Title: Small ribosomal subunit protein mS29 (DAP3), Bos taurus

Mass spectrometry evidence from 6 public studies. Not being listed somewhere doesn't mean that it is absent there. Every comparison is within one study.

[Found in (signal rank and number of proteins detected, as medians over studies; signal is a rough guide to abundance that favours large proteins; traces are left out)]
- kidney: rank 1500 of 5200 (1 study)
- myoblasts: rank 2300 of 4800 (1 study)
- MDBK cells (Bos taurus with Caprine alphaherpesvirus 1): rank 1900 of 3100 (1 study)
- rumen epithelium: rank 1900 of 3000 (1 study)
- MDBK cells: rank 2000 of 3100 (1 study)
- granulosa cells: rank 2400 of 4100 (1 study)

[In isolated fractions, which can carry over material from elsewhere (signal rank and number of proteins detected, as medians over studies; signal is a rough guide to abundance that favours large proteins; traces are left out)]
- heart, mitochondria: rank 850 of 3500 (1 study)